Title: Plasma metabolites of uninfected female A/J mice (1 to 340 of 681)

These are plasma samples from female A/J mice given a vehicle injection. They are the uninfected baseline for a study that infected eight inbred strains with the rodent malaria parasite Plasmodium chabaudi to relate metabolic responses to disease severity. Plasma was collected by cardiac puncture and analysed by untargeted GC/LC-MS.

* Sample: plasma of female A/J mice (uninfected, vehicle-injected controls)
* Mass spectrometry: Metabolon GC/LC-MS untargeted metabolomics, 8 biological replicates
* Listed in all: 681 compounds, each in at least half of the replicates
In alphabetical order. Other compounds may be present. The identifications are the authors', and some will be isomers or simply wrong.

* 1,2,3-Benzenetriol sulfate	seen in 6 of 8
* 1,5-Anhydroglucitol
* 1-Carboxyethylisoleucine
* 1-Carboxyethylleucine
* 1-Carboxyethylphenylalanine
* 1-Carboxyethyltyrosine
* 1-Carboxyethylvaline
* 1-Methyl-4-imidazoleacetic acid
* 1-Methyl-5-imidazoleacetic acid
* 1-Methyladenosine
* 1-Methylhistamine
* 1-Methylhistidine
* 1-Methylinosine	seen in 7 of 8
* 1-Methylnicotinamide
* 1-Pyrroline-5-carboxylic acid	seen in 7 of 8
* 1-Ribosylimidazoleacetic acid (tentative)
* 12,13-DiHOME	seen in 7 of 8
* 12-HEPE
* 12-HETE
* 13-HODE or 9-HODE
* 14-HDoHE or 17-HDoHE
* 16-Hydroxypalmitic acid
* 18-Methylnonadecanoic acid	seen in 6 of 8
* 2'-Deoxycytidine
* 2'-Deoxyuridine
* 2'-O-Methylcytidine
* 2'-O-Methyluridine
* 2,3-Dihydroxy-5-methylthio-4-pentenoic acid (tentative)
* 2,3-Dihydroxyisovaleric acid	seen in 6 of 8
* 2,6-Dihydroxybenzoic acid
* 2,8-Quinolinediol sulfate
* 2-(4-Hydroxyphenyl)propionic acid
* 2-Aminoadipic acid
* 2-Aminoheptanoic acid
* 2-Aminooctanoic acid
* 2-Aminophenol sulfate
* 2-Butenoylglycine
* 2-Hydroxy-3-methylvaleric acid
* 2-Hydroxyadipic acid
* 2-Hydroxybutyric acid or 2-Hydroxyisobutyric acid
* 2-Hydroxydecanoic acid
* 2-Hydroxyglutaric acid
* 2-Hydroxyisocaproic acid	seen in 7 of 8
* 2-Hydroxyisovaleric acid
* 2-Hydroxylauric acid
* 2-Hydroxyoctanoic acid
* 2-Hydroxypalmitic acid
* 2-Hydroxyphenylacetic acid
* 2-Hydroxystearic acid	seen in 7 of 8
* 2-Methylbutyrylglycine
* 2-Oxindole-3-acetic acid
* 2-Oxoadipic acid
* 2-Oxoarginine (tentative)
* 2-Oxoglutaric acid
* 2S,3R-Dihydroxybutyric acid	seen in 7 of 8
* 3,4-Dihydroxybutyric acid
* 3-(3-Hydroxyphenyl)propionic acid
* 3-(3-Hydroxyphenyl)propionic acid sulfate
* 3-(4-Hydroxyphenyl)lactic acid
* 3-(4-Hydroxyphenyl)propionic acid
* 3-Hydroxy-2-ethylpropionic acid
* 3-Hydroxy-3-methylglutaric acid
* 3-Hydroxyadipic acid (tentative)
* 3-Hydroxybutyric acid	seen in 7 of 8
* 3-Hydroxycinnamic acid sulfate
* 3-Hydroxydecanoic acid
* 3-Hydroxydodecanoic acid
* 3-Hydroxyhexanoic acid
* 3-Hydroxyhexanoylcarnitine	seen in 6 of 8
* 3-Hydroxyisobutyric acid	seen in 4 of 8
* 3-Hydroxyisovaleric acid
* 3-Hydroxyoctanoic acid
* 3-Hydroxyoleic acid (tentative)
* 3-Hydroxypropylmercapturic acid
* 3-Hydroxypyridine sulfate	seen in 4 of 8
* 3-Hydroxysebacic acid
* 3-Hydroxystearic acid
* 3-Hydroxytetradecanoic acid
* 3-Methoxytyrosine
* 3-Methyl-2-oxobutanoic acid
* 3-Methyl-2-oxopentanoic acid
* 3-Methylcrotonylglycine
* 3-Methylglutaconic acid
* 3-Methylhistidine
* 3-Phosphoglyceric acid
* 3-Ureidoisobutyric acid	seen in 7 of 8
* 3-Ureidopropionic acid
* 4-Acetamidobutanoic acid
* 4-Allylphenol sulfate
* 4-Ethylcatechol sulfate	seen in 4 of 8
* 4-Guanidinobutanoic acid
* 4-Hydroxybutyric acid
* 4-Hydroxycinnamic acid	seen in 5 of 8
* 4-Hydroxycinnamic acid sulfate	seen in 7 of 8
* 4-Hydroxyhippuric acid
* 4-Hydroxyphenylacetic acid
* 4-Hydroxyphenylacetic acid sulfate
* 4-Hydroxyphenylpyruvic acid
* 4-Methyl-2-oxopentanoic acid
* 4-Methylcatechol sulfate
* 4-Methylhexanoylglycine
* 4-Pyridoxic acid
* 4-Vinylphenol sulfate
* 5'-Methylthioadenosine
* 5,6-Dihydrouracil
* 5,6-Dihydrouridine
* 5-Hydroxyhexanoic acid
* 5-Hydroxyindoleacetic acid
* 5-Hydroxylysine
* 5-Methyl-2'-deoxycytidine
* 5-Methylcytidine
* 5-Methyluridine
* 6-Hydroxyindole sulfate
* 6-Oxopiperidine-2-carboxylic acid
* 7-Ketodeoxycholic acid	seen in 7 of 8
* 7-Methylguanine
* 7alpha-Hydroxy-3-oxo-4-cholestenoic acid
* 9,10-DiHOME
* Adenine
* Adenosine
* Adipic acid
* ADMA or SDMA
* ADP-ribose
* Alanine
* Allantoin
* alpha-Ketoglutaramate (tentative)	seen in 7 of 8
* alpha-Tocopherol
* AMP
* Anserine
* Arabitol or Xylitol
* Arabonic acid or Xylonic acid
* Arachidonic acid
* Arginine
* Argininic acid (tentative)
* Asparagine
* Aspartic acid
* Azelaic acid
* Benzoic acid
* beta-Muricholic acid	seen in 7 of 8
* beta-Sitosterol
* Betaine
* Bilirubin	seen in 6 of 8
* Bilirubin (tentative)
* Biliverdin
* Biopterin
* Butyrylglycine
* C-Glycosyltryptophan
* Caffeic acid sulfate
* cAMP
* Campesterol
* CAR 10:0
* CAR 10:1
* CAR 12:0
* CAR 12:1
* CAR 14:0
* CAR 14:1 (tentative)
* CAR 15:0 (tentative)
* CAR 16:0
* CAR 16:0;OH
* CAR 16:1 (tentative)
* CAR 17:0 (tentative)
* CAR 18:0
* CAR 18:0;DC (tentative)	seen in 7 of 8
* CAR 18:1
* CAR 18:1;DC (tentative)
* CAR 18:1;OH
* CAR 18:2 (tentative)
* CAR 18:3 (tentative)
* CAR 20:0 (tentative)
* CAR 20:1 (tentative)
* CAR 20:2 (tentative)
* CAR 20:3 (tentative)
* CAR 20:4
* CAR 22:0 (tentative)
* CAR 22:6 (tentative)
* CAR 24:0 (tentative)
* CAR 24:1 (tentative)	seen in 7 of 8
* CAR 2:0
* CAR 3:0
* CAR 3:0;DC
* CAR 4:0
* CAR 4:0;OH
* CAR 5:0
* CAR 5:0;DC
* CAR 6:0
* CAR 6:0;DC
* CAR 6:0;OH
* CAR 8:0
* CAR 8:0;DC
* Carboxyethyl-GABA
* Carnitine
* Carnosine
* Carotene diol
* Catechol sulfate
* Cer 17:1;O2/16:0 (tentative)
* Cer 18:0;O2/16:0
* Cer 18:1;O2/16:0
* Cer 18:1;O2/17:0 (tentative)	seen in 4 of 8
* Cer 18:1;O2/18:0 (tentative)
* Cer 18:1;O2/24:2 (tentative)
* Cer 18:2;O2/22:0 (tentative)
* Cer 38:1;O2 (tentative)
* Cer 40:2;O2 (tentative)	seen in 6 of 8
* Cholest-4-en-3-one
* Cholesterol
* Cholic acid
* Choline
* Citric acid
* Citrulline
* CMPF (tentative)
* Corticosterone
* Creatine
* Creatinine
* Cysteine
* Cysteine-glutathione disulfide
* Cystine
* Cytidine
* Cytosine
* Daidzein	seen in 7 of 8
* Daidzein 7-O-glucuronide	seen in 6 of 8
* Daidzein sulfate
* Deoxycarnitine
* Deoxycholic acid
* DG 14:0_18:1 or DG 16:0_16:1 (tentative)	seen in 7 of 8
* DG 16:0_18:1 (tentative)
* DG 16:0_18:2 (tentative)
* DG 16:0_18:3 (tentative)
* DG 16:0_20:4 (tentative)
* DG 16:1_18:2 (tentative)
* DG 16:1_18:2 or DG 16:0_18:3 (tentative)
* DG 16:1_20:4 (tentative)
* DG 18:0/20:4 (tentative)
* DG 18:0_18:2 (tentative)
* DG 18:1_18:1 (tentative)
* DG 18:1_18:2
* DG 18:1_20:4 (tentative)
* DG 18:2_18:2 (tentative)
* DG 18:2_18:3 (tentative)
* DG 18:2_20:4 (tentative)
* DG 18:2_22:6 (tentative)
* DHA
* Dihydrobiopterin
* Dihydrocaffeic acid sulfate
* Dihydroferulic acid sulfate	seen in 7 of 8
* Dihydroorotic acid
* Dihydrothymine	seen in 5 of 8
* Dimethyl sulfone
* Dimethylglycine
* Docosanedioic acid	seen in 7 of 8
* Dodecanedioic acid
* Ectoine	seen in 5 of 8
* Eicosanedioic acid
* EPA
* Equol glucuronide
* Equol sulfate
* Ergothioneine
* Erythritol	seen in 7 of 8
* Erythronic acid (tentative)
* Ethylmalonic acid
* FA 10:0
* FA 10:1 (tentative)
* FA 11:1
* FA 12:0
* FA 12:2 (tentative)
* FA 14:1
* FA 14:2 (tentative)
* FA 16:1;DC (tentative)
* FA 16:2
* FA 17:0
* FA 17:1
* FA 18:3
* FA 19:0
* FA 19:1
* FA 20:0
* FA 20:1
* FA 20:2
* FA 20:3
* FA 22:1
* FA 22:2
* FA 22:3	seen in 5 of 8
* FA 22:3 (tentative)	seen in 4 of 8
* FA 22:4
* FA 22:5
* FA 24:6
* FA 6:0
* FA 7:1;DC (tentative)	seen in 7 of 8
* FA 8:0
* FAD
* Ferulic acid	seen in 7 of 8
* Ferulic acid 4-sulfate
* Fructose	seen in 6 of 8
* Fumaric acid
* Galactonic acid	seen in 6 of 8
* gamma-Glutamyl-epsilon-lysine
* gamma-Glutamylalanine	seen in 4 of 8
* gamma-Glutamylcitrulline (tentative)
* gamma-Glutamylglutamic acid
* gamma-Glutamylglutamine
* gamma-Glutamylglycine
* gamma-Glutamylhistidine	seen in 7 of 8
* gamma-Glutamylisoleucine (tentative)
* gamma-Glutamylleucine
* gamma-Glutamyllysine
* gamma-Glutamylmethionine
* gamma-Glutamylphenylalanine
* gamma-Glutamylthreonine
* gamma-Glutamyltryptophan
* gamma-Glutamyltyrosine
* gamma-Glutamylvaline
* gamma-Tocopherol or beta-Tocopherol
* Genistein	seen in 4 of 8
* Genistein glucuronide (tentative)	seen in 5 of 8
* Genistein sulfate (tentative)
* Gentisic acid	seen in 7 of 8
* Gluconic acid
* Glucose
* Glucuronic acid
* Glutamic acid
* Glutamine
* Glutaric acid
* Glutathione disulfide
* Glyceric acid
* Glycerol
* Glycerol 3-phosphate
* Glycerophosphocholine
* Glycerophosphoethanolamine
* Glycerophosphoglycerol
* Glycine
* Glycitein sulfate
* Glycolic acid	seen in 7 of 8
* Guaiacol sulfate	seen in 4 of 8
* Guanidoacetic acid
* Guanosine	seen in 4 of 8
* Gulonic acid (tentative)
* Heme
* Hercynine (tentative)	seen in 6 of 8
* Hexadecanedioic acid
* Hexanoylglycine
* HexCer 18:1;O2/16:0
* HexCer 18:1;O2/18:0

Diet- and microbe-derived compounds appear alongside host metabolites, including isoflavone conjugates (genistein, daidzein, equol), indoxyl sulfate and indolepropionic acid. Taurine-conjugated bile acids are detected, as is typical of mouse plasma.